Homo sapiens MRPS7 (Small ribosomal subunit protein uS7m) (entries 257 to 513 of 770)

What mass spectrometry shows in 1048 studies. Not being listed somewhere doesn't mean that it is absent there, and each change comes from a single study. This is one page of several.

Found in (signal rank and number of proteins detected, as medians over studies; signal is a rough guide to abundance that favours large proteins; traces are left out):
  SK-N-BE(2) cells (Homo sapiens with Human alphaherpesvirus 3)  rank 1900 of 5600 (1 study)
  HEL92.1.7 cells  rank 2000 of 5800 (1 study)
  MDA-MB-231 cells  rank 1800 of 5100 (25 studies, middle half 1400 to 2400)
  LM3 cells  rank 1900 of 5300 (1 study)
  NUGC cells  rank 1200 of 2200 (1 study)
  ChiPS4 cells  rank 1600 of 3900 (1 study)
  Jurkat cells  rank 2100 of 6300 (16 studies, middle half 1700 to 2600)
  MV4-11 cells  rank 2100 of 6300 (6 studies, 1300 to 2600)
  A549-hACE2 cells  rank 2100 of 6700 (1 study)
  Capan-2 cells  rank 1800 of 4900 (1 study)
  induced neurons  rank 2100 of 6700 (4 studies, 49 to 2500)
  H4 cells  rank 1900 of 5100 (1 study)
  NIH:OVCAR-3 cells  rank 1800 of 4900 (1 study)
  pericytes  rank 2100 of 6500 (1 study)
  HD-MB03 cells  rank 1700 of 4300 (2 studies, 1300 to 2100)
  AML cells  rank 2000 of 5800 (4 studies, 1700 to 2700)
  KG-1a cells  rank 2000 of 6000 (1 study)
  SK-HEP-1 cells  rank 1600 of 3600 (1 study)
  BeWo b30 cells  rank 1700 of 4000 (1 study)
  astrocytes  rank 2000 of 5600 (1 study)
  iPSC-derived neurons  rank 2200 of 6800 (6 studies, 1500 to 2400)
  jejunal enterocytes  rank 2100 of 6200 (1 study)
  colon goblet cells  rank 2200 of 6800 (1 study)
  bronchoalveolar lavage fluid  rank 1800 of 4600 (1 study)
  interventricular septum  rank 2000 of 5400 (1 study)
  N/TERT keratinocytes  rank 1800 of 4700 (1 study)
  HFF-1 cells  rank 2000 of 5400 (3 studies, 1400 to 2100)
  HFF-1 cells (Homo sapiens with Human betaherpesvirus 5)  rank 1900 of 5100 (1 study)
  LUHMES cells  rank 1800 of 4700 (2 studies, 1500 to 2200)
  KM12L4a cells  rank 2000 of 5600 (1 study)
  SK-MEL-239 cells  rank 1800 of 4700 (1 study)
  brain endothelial cells  rank 2500 of 8500 (1 study)
  A549-hACE2 cells (Homo sapiens with Severe acute respiratory syndrome coronavirus 2)  rank 2200 of 6700 (1 study)
  MM6 cells  rank 2100 of 5900 (1 study)
  U251 cells  rank 2000 of 5400 (3 studies, 1700 to 2000)
  intestinal organoid monolayers (Homo sapiens with microbial community)  rank 2100 of 6300 (1 study)
  VM-Cub-1 cells  rank 1300 of 2400 (1 study)
  HaCaT cells (Homo sapiens with Human alphaherpesvirus 1)  rank 2100 of 5800 (1 study)
  left ventricle  rank 1900 of 5000 (5 studies, 1300 to 2600)
  DAOY cells  rank 2100 of 5900 (2 studies, 1700 to 2500)
  IGROV1 cells  rank 2000 of 5200 (1 study)
  lung endothelial cells  rank 2500 of 8500 (1 study)
  MDA-MB-468 cells  rank 2000 of 5600 (5 studies, 1100 to 3500)
  breast tumor  rank 1800 of 4600 (5 studies, 1200 to 2800)
  pancreatic duct-like organoids  rank 2000 of 5200 (2 studies, 1900 to 2000)
  astrocytes (Homo sapiens with Severe acute respiratory syndrome coronavirus 2)  rank 2000 of 5600 (1 study)
  liver sinusoidal endothelial cells  rank 2300 of 6800 (1 study)
  H4 neuroglioma cells  rank 1600 of 3500 (1 study)
  JeKo-1 cells  rank 2000 of 5500 (1 study)
  renal proximal tubular epithelial cells (Homo sapiens with BK polyomavirus)  rank 2400 of 7500 (1 study)
  A-498 cells  rank 2000 of 5300 (2 studies, 1900 to 2100)
  kidney tubulointerstitium  rank 2300 of 6800 (1 study)
  AML blasts  rank 2100 of 5800 (2 studies, 1400 to 2800)
  C-28/I2 cells  rank 1700 of 3800 (1 study)
  colon organoids  rank 2000 of 5400 (2 studies, 1800 to 2200)
  HPAF-II cells  rank 1600 of 3400 (2 studies, 1200 to 2000)
  kidney endothelial cells  rank 2500 of 8500 (1 study)
  MIA PaCa-2 cells  rank 2200 of 6100 (9 studies, middle half 1800 to 2500)
  IMR-90 cells  rank 2400 of 7500 (1 study)
  QBI-293 cells  rank 2300 of 7000 (1 study)
  kidney  rank 1600 of 3400 (4 studies, 1300 to 2400)
  renal proximal tubular epithelial cells  rank 2400 of 7500 (1 study)
  urothelial tumor cells  rank 1700 of 3700 (1 study)
  jejunal mucosa  rank 2200 of 6400 (1 study)
  DKFZ-BT66 cells  rank 2100 of 5700 (1 study)
  SET-2 cells  rank 2100 of 5900 (1 study)
  ME-1 cells  rank 2100 of 5800 (1 study)
  SK-N-BE(2) cells  rank 2300 of 6600 (2 studies, 1700 to 2800)
  NCI-H2030 cells  rank 2100 of 5600 (2 studies, 1900 to 2300)
  SNU-387 cells  rank 2200 of 6300 (2 studies, 1400 to 3100)
  pancreatic islets  rank 2300 of 6900 (1 study)
  iPSC-derived cardiomyocyte differentiation culture  rank 1900 of 4400 (1 study)
  NCI-H1568 cells  rank 2400 of 7200 (1 study)
  HPNE cells  rank 2000 of 4900 (1 study)
  hepatocytes  rank 2000 of 5100 (3 studies, 2000 to 2200)
  retinal pigment epithelium  rank 2400 of 7100 (1 study)
  HEL cells  rank 2100 of 5500 (1 study)
  OCI-AML3 cells  rank 1900 of 4300 (3 studies, 1400 to 2200)
  PL-21 cells  rank 2100 of 5700 (1 study)
  skin  rank 2100 of 5400 (1 study)
  HT-1080 cells  rank 2000 of 5000 (5 studies, 1100 to 2900)
  Ewing sarcoma cells  rank 2400 of 7300 (1 study)
  organotypic epidermis  rank 2300 of 6700 (1 study)
  aortic endothelial cells  rank 2200 of 6100 (2 studies, 1900 to 2500)
  HepAD38 cells  rank 1900 of 4400 (1 study)
  ACHN cells  rank 1700 of 3400 (1 study)
  EGI-1 cells  rank 2200 of 5800 (1 study)
  AGS cells  rank 2100 of 5300 (3 studies, 2100 to 2400)
  MCF7 and T47D cells  rank 2500 of 7400 (1 study)
  Caki-1 cells  rank 1700 of 3400 (1 study)
  MKN45 cells  rank 1400 of 2400 (1 study)
  acute myeloid leukemia cells  rank 1900 of 4300 (1 study)
  enteroids  rank 2300 of 6300 (1 study)
  kidney tubules  rank 2000 of 5000 (1 study)
  H1792 cells  rank 1600 of 2900 (1 study)
  bronchial epithelial cells  rank 2000 of 4600 (2 studies, 1400 to 2500)
  CD8+ CAR-T cells  rank 2300 of 6400 (1 study)
  KURAMOCHI cells  rank 2100 of 5100 (1 study)
  Ewing sarcoma xenograft tumors (Homo sapiens with Mus musculus)  rank 2200 of 5600 (1 study)
  AMO-1 cells  rank 1800 of 3900 (2 studies, 1300 to 2300)
  TEX cells  rank 2400 of 6800 (1 study)
  iPSC-derived macrophages  rank 2000 of 4500 (4 studies, 1700 to 3200)
  CHLA-266 cells  rank 1500 of 2700 (1 study)
  endometrium  rank 1800 of 4000 (1 study)
  ML-2 cells  rank 2200 of 5800 (1 study)
  iPSC-derived microglia  rank 2400 of 6700 (2 studies, 1700 to 3100)
  jejunal enteroids  rank 2400 of 6700 (1 study)
  EOL-1 cells  rank 2300 of 5900 (1 study)
  RKO cells  rank 2200 of 5600 (8 studies, middle half 1900 to 2700)
  ES-2 cells  rank 2100 of 4800 (1 study)
  OE19 cells  rank 1700 of 3200 (1 study)
  podocytes  rank 1500 of 2700 (2 studies, 1400 to 1700)
  stem cell-derived cardiomyocyte aggregates  rank 1900 of 4000 (1 study)
  SKM-1 cells  rank 2300 of 6000 (1 study)
  osteosarcoma cells  rank 2500 of 7100 (1 study)
  pancreatic cancer cell lines  rank 1800 of 3500 (1 study)
  THP-1 cells  rank 2200 of 5100 (15 studies, middle half 1900 to 2300)
  left atrial appendage  rank 1400 of 2200 (1 study)
  umbilical vein endothelial cells  rank 2300 of 5900 (3 studies, 2100 to 2900)
  THP-1 cells (Homo sapiens with Semliki Forest virus)  rank 2100 of 4900 (1 study)
  giant cell tumor of bone cells  rank 2500 of 7000 (1 study)
  kidney cortex  rank 2100 of 4600 (2 studies, 2000 to 2200)
  fibroblasts (Homo sapiens with human cytomegalovirus)  rank 2500 of 6600 (1 study)
  blastocyst  rank 2300 of 5800 (1 study)
  germinal vesicle oocytes  rank 2400 of 6000 (1 study)
  HMy2.C1R cells  rank 2700 of 7700 (1 study)
  urothelial tumoroids  rank 1900 of 3800 (1 study)
  NALM-6 cells  rank 2800 of 8100 (1 study)
  Ishikawa cells  rank 2200 of 5400 (2 studies, 1700 to 2700)
  diffuse intrinsic pontine glioma cells  rank 1600 of 2600 (1 study)
  cultured adipocytes  rank 2400 of 6000 (1 study)
  skin tumor  rank 2500 of 6500 (1 study)
  BT12 cells  rank 1500 of 2400 (1 study)
  limbal epithelial stem cells  rank 2000 of 4100 (1 study)
  A431/CCKBR cells  rank 1800 of 3500 (1 study)
  cerebral organoids  rank 2400 of 6100 (4 studies, 1500 to 3100)
  OPM-2 cells  rank 2800 of 8100 (1 study)
  peripheral blood leukemia cells  rank 2300 of 5600 (3 studies, 2200 to 2500)
  LGG275 astrocytoma cells  rank 2300 of 5300 (1 study)
  myocardium  rank 1700 of 2800 (1 study)
  endothelial cells  rank 2000 of 4300 (1 study)
  cardiac endothelial cells  rank 2900 of 8400 (1 study)
  HepaRG cells  rank 1500 of 2300 (2 studies, 1400 to 1500)
  OVCAR-8 cells  rank 2500 of 6300 (2 studies, 2000 to 3000)
  lentoid bodies  rank 2900 of 8700 (1 study)
  ovarian clear cell carcinoma cells  rank 2500 of 6100 (1 study)
  liver endothelial cells  rank 2900 of 8400 (1 study)
  Merkel cell carcinoma xenograft tumor (Homo sapiens with Mus musculus)  rank 3200 of 11000 (1 study)
  TIG-3 cells  rank 2600 of 6700 (1 study)
  adipocytes  rank 1900 of 3700 (2 studies, 940 to 2900)
  RS4;11 cells  rank 2400 of 5800 (1 study)
  embryoid bodies  rank 2700 of 7200 (1 study)
  hESC-derived organoids  rank 2700 of 7200 (1 study)
  RCC4 cells  rank 2500 of 6300 (1 study)
  intracellular in epithelial cells (Pseudomonas aeruginosa with Homo sapiens)  rank 2100 of 4200 (1 study)
  BJ-5ta cells  rank 2500 of 6400 (1 study)
  iPSC-derived midbrain dopaminergic neurons  rank 2600 of 6800 (2 studies, 2400 to 2800)
  NB4 cells  rank 2200 of 4900 (2 studies)
  CD4+ CAR-T cells  rank 2300 of 5100 (1 study)
  trophectoderm stem cells  rank 1700 of 3000 (1 study)
  coronary artery endothelial cells  rank 2200 of 4700 (3 studies, 1100 to 2200)
  SUM159PT cells  rank 2400 of 5600 (5 studies, 1200 to 2700)
  SUP-T1 cells  rank 1700 of 2700 (2 studies, 1600 to 1800)
  RPTEC/TERT1 cells  rank 1800 of 3300 (2 studies, 1400 to 2200)
  iPSC-derived podocytes  rank 1900 of 3400 (1 study)
  skin organoid epidermis  rank 2700 of 7100 (1 study)
  HMEC-1 cells  rank 1900 of 3300 (1 study)
  DLD-1 cells  rank 2100 of 4200 (8 studies, middle half 1800 to 2200)
  foreskin fibroblasts  rank 2300 of 5100 (2 studies, 2100 to 2500)
  stem cell-derived cerebral organoids  rank 2400 of 5600 (1 study)
  H1944 cells  rank 1700 of 2700 (1 study)
  ECRF24 cells  rank 1900 of 3300 (1 study)
  amniotic fluid cells  rank 1700 of 2700 (1 study)
  UT-7 cells  rank 2500 of 5900 (1 study)
  ARPE-19 cells  rank 2600 of 6600 (2 studies, 2400 to 2900)
  luminal progenitor cells  rank 2500 of 5800 (1 study)
  lung microvascular endothelial cells  rank 2200 of 4600 (1 study)
  P12-ICHIKAWA cells  rank 1900 of 3300 (1 study)
  2102Ep cells  rank 1900 of 3200 (1 study)
  THP-1 cells (Homo sapiens with Mycobacterium marinum)  rank 1800 of 3100 (1 study)
  brainstem organoids  rank 1800 of 3000 (1 study)
  intrahepatic cholangiocarcinoma cell lines  rank 1700 of 2700 (1 study)
  Patu-T cells  rank 1700 of 2800 (1 study)
  Huh7 xenograft tumor (Homo sapiens with Mus musculus)  rank 2200 of 4400 (1 study)
  HSB-2 cells  rank 1900 of 3300 (1 study)
  hematopoietic stem cells  rank 2000 of 3500 (1 study)
  nasal mucosa  rank 2100 of 4000 (1 study)
  stem cell-derived islets  rank 2300 of 4700 (1 study)
  imBMEP-A cells  rank 2000 of 3500 (1 study)
  LS174T cells  rank 2300 of 4700 (2 studies, 1500 to 3100)
  peripheral blood AML blasts  rank 2500 of 5500 (1 study)
  Caki-2 cells  rank 1900 of 3300 (1 study)
  PEER cells  rank 1900 of 3400 (1 study)
  head and neck squamous cell carcinoma tumor  rank 3200 of 9200 (1 study)
  blood outgrowth endothelial cells  rank 3100 of 8300 (1 study)
  monocyte-derived macrophages  rank 2600 of 5800 (3 studies, 2400 to 2700)
  lymphoblastoid cells  rank 2000 of 3600 (2 studies, 1900 to 2200)
  meibomian gland carcinoma cells  rank 2100 of 3800 (1 study)
  skin fibroblasts  rank 2200 of 4400 (5 studies, 1000 to 2700)
  bone marrow plasma cells  rank 2400 of 4900 (2 studies, 1100 to 3700)
  PC-3 and PC-3M cells  rank 1700 of 2600 (1 study)
  craniopharyngioma  rank 2000 of 3600 (1 study)
  WPMY-1 cells  rank 1900 of 3100 (1 study)
  CaOV3 cells  rank 2400 of 5000 (1 study)
  HFFF-TERT fibroblasts (Homo sapiens with Vaccinia virus)  rank 2800 of 6900 (2 studies, 2300 to 3400)
  aortic smooth muscle cells  rank 2500 of 5300 (1 study)
  patient-derived glioblastoma cells  rank 2200 of 4100 (1 study)
  COR-L24 cells  rank 3100 of 8500 (1 study)
  IMR-32 cells  rank 1900 of 3200 (1 study)
  UPMD2 cells  rank 1900 of 3200 (1 study)
  keratinocytes  rank 2200 of 4100 (6 studies, 1700 to 2700)
  LX-2 cells  rank 2900 of 7300 (2 studies, 2500 to 3300)
  SiHa cells (Homo sapiens with Human papillomavirus type 16)  rank 2100 of 3900 (1 study)
  cardiac microtissue  rank 2000 of 3300 (1 study)
  UMRC-2 cells  rank 1700 of 2400 (1 study)
  bronchial epithelial cells (Homo sapiens with Severe acute respiratory syndrome-related coronavirus)  rank 2500 of 5400 (1 study)
  synovial membrane  rank 2900 of 7000 (1 study)
  MDA-MB-231-LM2 cells  rank 2600 of 5600 (1 study)
  HFFF-TERT fibroblasts  rank 2800 of 6900 (2 studies, 2300 to 3400)
  Huh-7 Lunet cells  rank 1800 of 2700 (1 study)
  ABC-1 cells  rank 2000 of 3300 (1 study)
  bronchial epithelial cells (Homo sapiens with Severe acute respiratory syndrome coronavirus 2)  rank 2500 of 5400 (1 study)
  cortical organoids  rank 2400 of 4900 (3 studies, 2400 to 3100)
  KGN cells  rank 2300 of 4600 (2 studies, 2300 to 2400)
  ovarian tumor  rank 3000 of 7300 (3 studies, 2800 to 3100)
  H1975 cells  rank 1900 of 3000 (1 study)
  cardiac fibroblasts  rank 2200 of 3900 (1 study)
  T cells  rank 2300 of 4400 (5 studies, 1800 to 2900)
  SUIT-2 cells  rank 1700 of 2500 (1 study)
  ALL-SIL cells  rank 2000 of 3300 (1 study)
  T2 cells  rank 2400 of 4700 (1 study)
  HPDE cells  rank 1800 of 2500 (1 study)
  colorectal cancer organoids  rank 2800 of 6300 (2 studies, 2300 to 3200)
  CCRF-CEM cells  rank 2100 of 3600 (1 study)
  SeAx cells  rank 2100 of 3500 (1 study)
  transplanted colon organoids  rank 2400 of 4700 (1 study)
  iPSC-derived astrocytes (Homo sapiens with JC polyomavirus)  rank 3100 of 7600 (1 study)
  bone marrow mesenchymal stem cells  rank 2600 of 5500 (2 studies)
  A1847 cells  rank 2300 of 4400 (1 study)
  MOLT-16 cells  rank 2100 of 3400 (1 study)
  AsPC-1 cells  rank 2600 of 5300 (2 studies, 1700 to 3500)
  telencephalic organoids  rank 2700 of 5900 (1 study)
  pancreatic stellate cells  rank 2300 of 4200 (1 study)
  brain microvascular endothelial cells  rank 2500 of 4900 (5 studies, 2100 to 3800)
  pelvis  rank 2600 of 5400 (1 study)
  KCNR cells  rank 3300 of 8700 (1 study)
  CD34+ hematopoietic stem/progenitor cells  rank 3000 of 7000 (1 study)
  bile duct  rank 2400 of 4600 (1 study)
  CA1 region of hippocampus  rank 2600 of 5300 (1 study)
  dermal fibroblasts  rank 2800 of 5800 (6 studies, 1700 to 3700)
  brain  rank 2700 of 5500 (2 studies, 2500 to 2900)
  NCI-H929 cells  rank 3300 of 8500 (1 study)
  hippocampus  rank 2700 of 5300 (1 study)
  coronary artery smooth muscle cells  rank 2300 of 4000 (1 study)
  U937 cells  rank 2800 of 5800 (5 studies, 2100 to 4100)
  colon  rank 2400 of 4400 (5 studies, 1800 to 2800)
  bone marrow mesenchymal stromal cells  rank 2600 of 4800 (2 studies, 2500 to 2600)